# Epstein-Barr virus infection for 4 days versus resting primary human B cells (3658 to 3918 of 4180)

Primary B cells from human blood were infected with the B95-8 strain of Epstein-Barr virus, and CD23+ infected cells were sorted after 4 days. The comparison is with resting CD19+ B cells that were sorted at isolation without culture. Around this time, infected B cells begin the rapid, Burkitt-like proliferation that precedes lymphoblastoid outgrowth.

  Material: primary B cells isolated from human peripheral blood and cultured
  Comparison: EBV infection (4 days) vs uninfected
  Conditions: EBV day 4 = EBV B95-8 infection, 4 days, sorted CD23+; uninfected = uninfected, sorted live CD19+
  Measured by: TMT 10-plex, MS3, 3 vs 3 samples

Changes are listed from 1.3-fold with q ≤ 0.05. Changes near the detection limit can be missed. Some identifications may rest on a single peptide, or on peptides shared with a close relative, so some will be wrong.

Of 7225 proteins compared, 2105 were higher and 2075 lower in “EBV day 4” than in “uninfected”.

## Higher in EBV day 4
Gene	Accession	Description	Fold	Consistent replicates
PRMT1	Q99873	Protein arginine N-methyltransferase 1	1.4-fold	3/3
NOP9	Q86U38	Nucleolar protein 9	1.4-fold	3/3
RHOG	P84095	Rho-related GTP-binding protein RhoG	1.4-fold	3/3
FBXO30	Q8TB52	F-box only protein 30	1.4-fold	3/3
FEN1	P39748	Flap endonuclease 1	1.4-fold	3/3
ANKRD26	Q9UPS8	Ankyrin repeat domain-containing protein 26	1.4-fold	3/3
ASF1A	Q9Y294	Histone chaperone ASF1A	1.4-fold	3/3
XPO6	Q96QU8	Exportin-6	1.4-fold	3/3
D2HGDH	Q8N465	D-2-hydroxyglutarate dehydrogenase, mitochondrial	1.4-fold	3/3
TOP1	P11387	DNA topoisomerase 1	1.4-fold	3/3
RPL14	P50914	Large ribosomal subunit protein eL14	1.4-fold	3/3
MRPL3	P09001	Large ribosomal subunit protein uL3m	1.4-fold	3/3
RPS21	P63220	Small ribosomal subunit protein eS21	1.4-fold	3/3
ABCD3	P28288	ATP-binding cassette sub-family D member 3	1.4-fold	3/3
LGALS8	O00214	Galectin-8	1.4-fold	3/3
ZYX	Q15942	Zyxin	1.4-fold	3/3
ZNFX1	Q9P2E3	NFX1-type zinc finger-containing protein 1	1.4-fold	3/3
ARNT	P27540	Aryl hydrocarbon receptor nuclear translocator	1.4-fold	3/3
DROSHA	Q9NRR4	Ribonuclease 3	1.4-fold	3/3
YEATS2	Q9ULM3	YEATS domain-containing protein 2	1.4-fold	3/3
ADA	P00813	Adenosine deaminase	1.4-fold	3/3
INTS13	Q9NVM9	Integrator complex subunit 13	1.4-fold	3/3
WWP2	O00308	NEDD4-like E3 ubiquitin-protein ligase WWP2	1.4-fold	3/3
EIF4E	P06730	Eukaryotic translation initiation factor 4E	1.4-fold	3/3
GLT8D1	Q68CQ7	Glycosyltransferase 8 domain-containing protein 1	1.4-fold	3/3
UTP6	Q9NYH9	U3 small nucleolar RNA-associated protein 6 homolog	1.4-fold	3/3
HYOU1	Q9Y4L1	Hypoxia up-regulated protein 1	1.4-fold	3/3
MTG2	Q9H4K7	Mitochondrial ribosome-associated GTPase 2	1.4-fold	3/3
C3orf38	Q5JPI3	Uncharacterized protein C3orf38	1.4-fold	3/3
SEC23B	Q15437	Protein transport protein Sec23B	1.4-fold	3/3
FCF1	Q9Y324	rRNA-processing protein FCF1 homolog	1.4-fold	3/3
ALDH7A1	P49419	Alpha-aminoadipic semialdehyde dehydrogenase	1.4-fold	3/3
GTF2E2	P29084	Transcription initiation factor IIE subunit beta	1.4-fold	3/3
ATP13A1	Q9HD20	Endoplasmic reticulum transmembrane helix translocase	1.4-fold	3/3
EMC2	Q15006	ER membrane protein complex subunit 2	1.4-fold	3/3
EIF2AK4	Q9P2K8	eIF-2-alpha kinase GCN2	1.4-fold	3/3
RPL10	P27635	Large ribosomal subunit protein uL16	1.4-fold	3/3
RACK1	P63244	Small ribosomal subunit protein RACK1	1.4-fold	3/3
CCT5	P48643	T-complex protein 1 subunit epsilon	1.4-fold	3/3
POLR3D	P05423	DNA-directed RNA polymerase III subunit RPC4	1.4-fold	3/3
BRIX1	Q8TDN6	Ribosome biogenesis protein BRX1 homolog	1.4-fold	3/3
STARD9	Q9P2P6	StAR-related lipid transfer protein 9	1.4-fold	3/3
ASPHD2	Q6ICH7	Aspartate beta-hydroxylase domain-containing protein 2	1.4-fold	3/3
YTHDF3	Q7Z739	YTH domain-containing family protein 3	1.4-fold	3/3
GPKOW	Q92917	G-patch domain and KOW motifs-containing protein	1.4-fold	3/3
RBM28	Q9NW13	RNA-binding protein 28	1.4-fold	3/3
SYAP1	Q96A49	Synapse-associated protein 1	1.4-fold	3/3
GID8	Q9NWU2	Glucose-induced degradation protein 8 homolog	1.4-fold	3/3
ACSL1	P33121	Long-chain-fatty-acid--CoA ligase 1	1.4-fold	3/3
ZNF318	Q5VUA4	Zinc finger protein 318	1.4-fold	3/3
SRP68	Q9UHB9	Signal recognition particle subunit SRP68	1.4-fold	3/3
AMFR	Q9UKV5	E3 ubiquitin-protein ligase AMFR	1.4-fold	3/3
TOP3B	O95985	DNA topoisomerase 3-beta-1	1.4-fold	3/3
DDX27	Q96GQ7	Probable ATP-dependent RNA helicase DDX27	1.4-fold	3/3
CLEC17A	Q6ZS10	C-type lectin domain family 17, member A	1.4-fold	3/3
ETV6	P41212	Transcription factor ETV6	1.4-fold	3/3
RPP40	O75818	Ribonuclease P protein subunit p40	1.4-fold	3/3
RNF213	Q63HN8	E3 ubiquitin-protein ligase RNF213	1.4-fold	3/3
MRPL47	Q9HD33	Large ribosomal subunit protein uL29m	1.4-fold	3/3
CUL1	Q13616	Cullin-1	1.4-fold	3/3
EXOSC5	Q9NQT4	Exosome complex component RRP46	1.4-fold	2/2
NVL	O15381	Nuclear valosin-containing protein-like	1.4-fold	3/3
GSTP1	P09211	Glutathione S-transferase P	1.4-fold	3/3
TMEM33	P57088	Transmembrane protein 33	1.4-fold	3/3
THOC3	Q96J01	THO complex subunit 3	1.4-fold	3/3
APOL3	O95236	Apolipoprotein L3	1.4-fold	3/3
COMMD4	Q9H0A8	COMM domain-containing protein 4	1.4-fold	3/3
FAF1	Q9UNN5	FAS-associated factor 1	1.4-fold	3/3
SMG6	Q86US8	Telomerase-binding protein EST1A	1.4-fold	3/3
TNIP1	Q15025	TNFAIP3-interacting protein 1	1.4-fold	3/3
KIAA0930	Q6ICG6	Uncharacterized protein KIAA0930	1.4-fold	3/3
NSRP1	Q9H0G5	Nuclear speckle splicing regulatory protein 1	1.4-fold	3/3
RRP36	Q96EU6	Ribosomal RNA processing protein 36 homolog	1.4-fold	3/3
PARP14	Q460N5	Protein mono-ADP-ribosyltransferase PARP14	1.4-fold	3/3
SH3BP5L	Q7L8J4	SH3 domain-binding protein 5-like	1.4-fold	3/3
TDRD7	Q8NHU6	Tudor domain-containing protein 7	1.4-fold	3/3
MRPL24	Q96A35	Large ribosomal subunit protein uL24m	1.4-fold	3/3
SND1	Q7KZF4	Staphylococcal nuclease domain-containing protein 1	1.4-fold	3/3
ADSL	P30566	Adenylosuccinate lyase	1.4-fold	3/3
SCLT1	Q96NL6	Sodium channel and clathrin linker 1	1.4-fold	3/3
EDC3	Q96F86	Enhancer of mRNA-decapping protein 3	1.4-fold	3/3
ANKLE2	Q86XL3	Ankyrin repeat and LEM domain-containing protein 2	1.4-fold	3/3
TRIM56	Q9BRZ2	E3 ubiquitin-protein ligase TRIM56	1.4-fold	3/3
GNL3L	Q9NVN8	Guanine nucleotide-binding protein-like 3-like protein	1.4-fold	3/3
EIF3J	O75822	Eukaryotic translation initiation factor 3 subunit J	1.4-fold	3/3
HMG20B	Q9P0W2	SWI/SNF-related matrix-associated actin-dependent regulator of chromatin subfamily E member 1-related	1.4-fold	3/3
RPS6	P62753	Small ribosomal subunit protein eS6	1.4-fold	3/3
TARBP1	Q13395	tRNA (guanosine(18)-2'-O)-methyltransferase TARBP1	1.4-fold	3/3
TUBGCP4	Q9UGJ1	Gamma-tubulin complex component 4	1.4-fold	3/3
PDIA6	Q15084	Protein disulfide-isomerase A6	1.4-fold	3/3
MRPL51	Q4U2R6	Large ribosomal subunit protein mL51	1.4-fold	3/3
RBBP4	Q09028	Histone-binding protein RBBP4	1.4-fold	3/3
TBCA	O75347	Tubulin-specific chaperone A	1.4-fold	3/3
MNAT1	P51948	CDK-activating kinase assembly factor MAT1	1.4-fold	3/3
IFRD2	Q12894	Interferon-related developmental regulator 2	1.4-fold	3/3
MED26	O95402	Mediator of RNA polymerase II transcription subunit 26	1.4-fold	3/3
TRAF2	Q12933	TNF receptor-associated factor 2	1.4-fold	3/3
LARS1	Q9P2J5	Leucine--tRNA ligase, cytoplasmic	1.4-fold	3/3
ATG4B	Q9Y4P1	Cysteine protease ATG4B	1.4-fold	3/3
TOX4	O94842	TOX high mobility group box family member 4	1.4-fold	3/3
DNM1L	O00429	Dynamin-1-like protein	1.4-fold	3/3
ASMTL	O95671	Probable bifunctional dTTP/UTP pyrophosphatase/methyltransferase protein	1.4-fold	3/3
MRPL32	Q9BYC8	Large ribosomal subunit protein bL32m	1.4-fold	3/3
WBP4	O75554	WW domain-binding protein 4	1.4-fold	3/3
TXNRD1	Q16881	Thioredoxin reductase 1, cytoplasmic	1.4-fold	3/3
RTTN	Q86VV8	Rotatin	1.4-fold	3/3
MGA	Q8IWI9	MAX gene-associated protein	1.4-fold	3/3
NDUFAF2	Q8N183	NADH dehydrogenase [ubiquinone] 1 alpha subcomplex assembly factor 2	1.4-fold	3/3
DDX3Y	O15523	ATP-dependent RNA helicase DDX3Y	1.4-fold	3/3
RBMS2	Q15434	RNA-binding motif, single-stranded-interacting protein 2	1.4-fold	3/3
JUNB	P17275	Transcription factor JunB	1.4-fold	3/3
ZBTB33	Q86T24	Transcriptional regulator Kaiso	1.4-fold	3/3
TACC2	O95359	Transforming acidic coiled-coil-containing protein 2	1.4-fold	3/3
CTSA	P10619	Lysosomal protective protein	1.4-fold	3/3
NUDT4	Q9NZJ9	Diphosphoinositol polyphosphate phosphohydrolase 2	1.4-fold	3/3
SLC4A1AP	Q9BWU0	Kanadaptin	1.4-fold	3/3
CMPK2	Q5EBM0	UMP-CMP kinase 2, mitochondrial	1.4-fold	3/3
LGALS3	P17931	Galectin-3	1.4-fold	3/3
RBIS	Q8N0T1	Ribosomal biogenesis factor	1.4-fold	3/3
SCAP	Q12770	Sterol regulatory element-binding protein cleavage-activating protein	1.4-fold	3/3
ANKRD27	Q96NW4	Ankyrin repeat domain-containing protein 27	1.4-fold	3/3
TCP1	P17987	T-complex protein 1 subunit alpha	1.4-fold	3/3
LETM1	O95202	Mitochondrial proton/calcium exchanger protein	1.4-fold	3/3
VBP1	P61758	Prefoldin subunit 3	1.4-fold	3/3
GTF2F1	P35269	General transcription factor IIF subunit 1	1.4-fold	3/3
GALNT6	Q8NCL4	Polypeptide N-acetylgalactosaminyltransferase 6	1.4-fold	3/3
RPP38	P78345	Ribonuclease P protein subunit p38	1.4-fold	3/3
MRPL43	Q8N983	Large ribosomal subunit protein mL43	1.4-fold	3/3
DPH7	Q9BTV6	Diphthine methyltransferase	1.4-fold	3/3
NOL10	Q9BSC4	Nucleolar protein 10	1.4-fold	3/3

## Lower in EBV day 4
Gene	Accession	Protein	Fold	Consistent replicates
TSSC4	Q9Y5U2	U5 small nuclear ribonucleoprotein TSSC4	1.4-fold	3/3
HSD17B10	Q99714	3-hydroxyacyl-CoA dehydrogenase type-2	1.4-fold	3/3
MOB3A	Q96BX8	MOB kinase activator 3A	1.4-fold	3/3
MSL1	Q68DK7	Male-specific lethal 1 homolog	1.4-fold	3/3
RIN3	Q8TB24	Ras and Rab interactor 3	1.4-fold	3/3
COQ5	Q5HYK3	2-methoxy-6-polyprenyl-1,4-benzoquinol methylase, mitochondrial	1.4-fold	3/3
SNAP23	O00161	Synaptosomal-associated protein 23	1.4-fold	3/3
WDR82	Q6UXN9	WD repeat-containing protein 82	1.4-fold	3/3
NDUFA2	O43678	NADH dehydrogenase [ubiquinone] 1 alpha subcomplex subunit 2	1.4-fold	3/3
HPS5	Q9UPZ3	BLOC-2 complex member HPS5	1.4-fold	3/3
PRP4K	Q13523	Serine/threonine-protein kinase PRP4 homolog	1.4-fold	3/3
MESD	Q14696	LRP chaperone MESD	1.4-fold	3/3
ANKRD10	Q9NXR5	Ankyrin repeat domain-containing protein 10	1.4-fold	3/3
RIGI	O95786	Antiviral innate immune response receptor RIG-I	1.4-fold	3/3
CD9	P21926	CD9 antigen	1.4-fold	3/3
DBR1	Q9UK59	Lariat debranching enzyme	1.4-fold	3/3
KBTBD2	Q8IY47	Kelch repeat and BTB domain-containing protein 2	1.4-fold	3/3
GATAD1	Q8WUU5	GATA zinc finger domain-containing protein 1	1.4-fold	3/3
LSM4	Q9Y4Z0	U6 snRNA-associated Sm-like protein LSm4	1.4-fold	3/3
ALDH2	P05091	Aldehyde dehydrogenase, mitochondrial	1.4-fold	3/3
ZC3H12A	Q5D1E8	Endoribonuclease ZC3H12A	1.4-fold	3/3
FLOT1	O75955	Flotillin-1	1.4-fold	3/3
UFL1	O94874	E3 UFM1-protein ligase 1	1.4-fold	3/3
ELF2	Q15723	ETS-related transcription factor Elf-2	1.4-fold	3/3
ARHGEF2	Q92974	Rho guanine nucleotide exchange factor 2	1.4-fold	3/3
ATP6V1G1	O75348	V-type proton ATPase subunit G 1	1.4-fold	3/3
MED12	Q93074	Mediator of RNA polymerase II transcription subunit 12	1.4-fold	3/3
IQSEC1	Q6DN90	IQ motif and SEC7 domain-containing protein 1	1.4-fold	3/3
SNRNP27	Q8WVK2	U4/U6.U5 small nuclear ribonucleoprotein 27 kDa protein	1.4-fold	3/3
DAXX	Q9UER7	Death domain-associated protein 6	1.4-fold	3/3
ARL14EP	Q8N8R7	ARL14 effector protein	1.4-fold	2/2
ALKBH8	Q96BT7	tRNA (carboxymethyluridine(34)-5-O)-methyltransferase ALKBH8	1.4-fold	3/3
ERCC5	P28715	DNA excision repair protein ERCC-5	1.4-fold	3/3
RING1	Q06587	E3 ubiquitin-protein ligase RING1	1.4-fold	3/3
ARFGEF1	Q9Y6D6	Brefeldin A-inhibited guanine nucleotide-exchange protein 1	1.4-fold	3/3
WDR5	P61964	WD repeat-containing protein 5	1.4-fold	3/3
OTULIN	Q96BN8	Ubiquitin thioesterase otulin	1.4-fold	3/3
BABAM2	Q9NXR7	BRISC and BRCA1-A complex member 2	1.4-fold	3/3
EVI2A	P22794	Protein EVI2A	1.4-fold	3/3
PRDM10	Q9NQV6	PR domain zinc finger protein 10	1.4-fold	3/3
VAC14	Q08AM6	Protein VAC14 homolog	1.4-fold	3/3
FLNB	O75369	Filamin-B	1.4-fold	3/3
CWF19L1	Q69YN2	CWF19-like protein 1	1.4-fold	3/3
NSF	P46459	Vesicle-fusing ATPase	1.4-fold	3/3
ATP6V1D	Q9Y5K8	V-type proton ATPase subunit D	1.4-fold	3/3
PDHX	O00330	Pyruvate dehydrogenase protein X component, mitochondrial	1.4-fold	3/3
GPATCH11	Q8N954	G patch domain-containing protein 11	1.4-fold	3/3
UTP23	Q9BRU9	rRNA-processing protein UTP23 homolog	1.4-fold	3/3
TMED3	Q9Y3Q3	Transmembrane emp24 domain-containing protein 3	1.4-fold	3/3
IRF2BPL	Q9H1B7	Probable E3 ubiquitin-protein ligase IRF2BPL	1.4-fold	3/3
ING5	Q8WYH8	Inhibitor of growth protein 5	1.4-fold	3/3
ATG5	Q9H1Y0	Autophagy protein 5	1.4-fold	3/3
CUL4B	K4DI93	Cullin 4B, isoform CRA_e	1.4-fold	3/3
NDUFV2	P19404	NADH dehydrogenase [ubiquinone] flavoprotein 2, mitochondrial	1.4-fold	3/3
SP100	P23497	Nuclear autoantigen Sp-100	1.4-fold	3/3
STRBP	Q96SI9	Spermatid perinuclear RNA-binding protein	1.4-fold	3/3
SNX30	Q5VWJ9	Sorting nexin-30	1.4-fold	2/2
JMJD1C	Q15652	Probable JmjC domain-containing histone demethylation protein 2C	1.4-fold	3/3
ATP5PD	O75947	ATP synthase peripheral stalk subunit d, mitochondrial	1.4-fold	3/3
GRK2	P25098	Beta-adrenergic receptor kinase 1	1.4-fold	3/3
FAM114A2	Q9NRY5	Protein FAM114A2	1.4-fold	3/3
EPS15L1	Q9UBC2	Epidermal growth factor receptor substrate 15-like 1	1.4-fold	3/3
HNRNPDL	O14979	Heterogeneous nuclear ribonucleoprotein D-like	1.4-fold	3/3
VPS13D	Q5THJ4	Intermembrane lipid transfer protein VPS13D	1.4-fold	3/3
TRAPPC11	Q7Z392	Trafficking protein particle complex subunit 11	1.4-fold	3/3
RAD50	Q92878	DNA repair protein RAD50	1.4-fold	3/3
ATP5F1C	P36542	ATP synthase F(1) complex subunit gamma, mitochondrial	1.4-fold	3/3
UBA6	A0AVT1	Ubiquitin-like modifier-activating enzyme 6	1.4-fold	3/3
VPS37B	Q9H9H4	Vacuolar protein sorting-associated protein 37B	1.4-fold	3/3
SNX12	Q9UMY4	Sorting nexin-12	1.4-fold	3/3
CREBBP	Q92793	CREB-binding protein	1.4-fold	3/3
SRSF10	O75494	Serine/arginine-rich splicing factor 10	1.4-fold	3/3
HNRNPA3	P51991	Heterogeneous nuclear ribonucleoprotein A3	1.4-fold	3/3
TMCC3	Q9ULS5	Transmembrane and coiled-coil domain protein 3	1.4-fold	3/3
CUL3	Q13618	Cullin-3	1.4-fold	3/3
PARK7	Q99497	Parkinson disease protein 7	1.4-fold	3/3
VPS53	Q5VIR6	Vacuolar protein sorting-associated protein 53 homolog	1.4-fold	3/3
GPALPP1	Q8IXQ4	GPALPP motifs-containing protein 1	1.4-fold	3/3
PPP1CB	P62140	Serine/threonine-protein phosphatase PP1-beta catalytic subunit	1.4-fold	3/3
SPG11	Q96JI7	Spatacsin	1.4-fold	3/3
POTEE	Q6S8J3	POTE ankyrin domain family member E	1.4-fold	3/3
NFATC3	Q12968	Nuclear factor of activated T-cells, cytoplasmic 3	1.4-fold	3/3
PPP2R5A	Q15172	Serine/threonine-protein phosphatase 2A 56 kDa regulatory subunit alpha isoform	1.4-fold	3/3
SLC15A4	Q8N697	Solute carrier family 15 member 4	1.4-fold	3/3
CBX4	O00257	E3 SUMO-protein ligase CBX4	1.4-fold	3/3
DDX17	Q92841	Probable ATP-dependent RNA helicase DDX17	1.4-fold	3/3
FAM76A	Q8TAV0	Protein FAM76A	1.4-fold	3/3
SMC1A	Q14683	Structural maintenance of chromosomes protein 1A	1.4-fold	3/3
ARMT1	Q9H993	Damage-control phosphatase ARMT1	1.4-fold	3/3
KANSL2	Q9H9L4	KAT8 regulatory NSL complex subunit 2	1.4-fold	3/3
LYSMD2	Q8IV50	LysM and putative peptidoglycan-binding domain-containing protein 2	1.4-fold	3/3
KMT2D	O14686	Histone-lysine N-methyltransferase 2D	1.4-fold	3/3
RAD23A	P54725	UV excision repair protein RAD23 homolog A	1.4-fold	3/3
PDCD10	Q9BUL8	Programmed cell death protein 10	1.4-fold	3/3
NUMB	P49757	Protein numb homolog	1.4-fold	3/3
NDUFB4	O95168	NADH dehydrogenase [ubiquinone] 1 beta subcomplex subunit 4	1.4-fold	3/3
EPS15	P42566	Epidermal growth factor receptor substrate 15	1.4-fold	3/3
RICTOR	Q6R327	Rapamycin-insensitive companion of mTOR	1.4-fold	3/3
SARM1	Q6SZW1	NAD(+) hydrolase SARM1	1.4-fold	3/3
NCBP3	Q53F19	Nuclear cap-binding protein subunit 3	1.4-fold	3/3
ILKAP	Q9H0C8	Integrin-linked kinase-associated serine/threonine phosphatase 2C	1.4-fold	3/3
PPM1B	O75688	Protein phosphatase 1B	1.4-fold	3/3
SNU13	P55769	NHP2-like protein 1	1.4-fold	3/3
UBE2V2	Q15819	Ubiquitin-conjugating enzyme E2 variant 2	1.4-fold	3/3
RANBP3	Q9H6Z4	Ran-binding protein 3	1.4-fold	3/3
TAOK3	Q9H2K8	Serine/threonine-protein kinase TAO3	1.4-fold	3/3
ENSA	O43768	Alpha-endosulfine	1.3-fold	3/3
API5	Q9BZZ5	Apoptosis inhibitor 5	1.3-fold	3/3
ZFP91	Q96JP5	E3 ubiquitin-protein ligase ZFP91	1.3-fold	3/3
NDUFV1	P49821	NADH dehydrogenase [ubiquinone] flavoprotein 1, mitochondrial	1.3-fold	3/3
CBFB	Q13951	Core-binding factor subunit beta	1.3-fold	3/3
LEO1	Q8WVC0	RNA polymerase-associated protein LEO1	1.3-fold	3/3
SRSF4	Q08170	Serine/arginine-rich splicing factor 4	1.3-fold	3/3
MTMR9	Q96QG7	Myotubularin-related protein 9	1.3-fold	3/3
CSNK1G3	Q9Y6M4	Casein kinase I isoform gamma-3	1.3-fold	3/3
WDR1	O75083	WD repeat-containing protein 1	1.3-fold	3/3
TYK2	P29597	Non-receptor tyrosine-protein kinase TYK2	1.3-fold	3/3
SIRT2	Q8IXJ6	NAD-dependent protein deacetylase sirtuin-2	1.3-fold	3/3
CENPV	Q7Z7K6	Centromere protein V	1.3-fold	3/3
ATF2	P15336	Cyclic AMP-dependent transcription factor ATF-2	1.3-fold	3/3
PPIP5K2	O43314	Inositol hexakisphosphate and diphosphoinositol-pentakisphosphate kinase 2	1.3-fold	3/3
YPEL5	P62699	Protein yippee-like 5	1.3-fold	3/3
PPM1A	P35813	Protein phosphatase 1A	1.3-fold	3/3
NCF1	P14598	Neutrophil cytosol factor 1	1.3-fold	3/3
VPS35	Q96QK1	Vacuolar protein sorting-associated protein 35	1.3-fold	3/3
PPP1CC	P36873	Serine/threonine-protein phosphatase PP1-gamma catalytic subunit	1.3-fold	3/3
FOXP1	Q9H334	Forkhead box protein P1	1.3-fold	3/3
MNT	Q99583	Max-binding protein MNT	1.3-fold	3/3
TRAPPC13	A5PLN9	Trafficking protein particle complex subunit 13	1.3-fold	3/3
HPCAL1	P37235	Hippocalcin-like protein 1	1.3-fold	3/3
CDC40	O60508	Pre-mRNA-processing factor 17	1.3-fold	3/3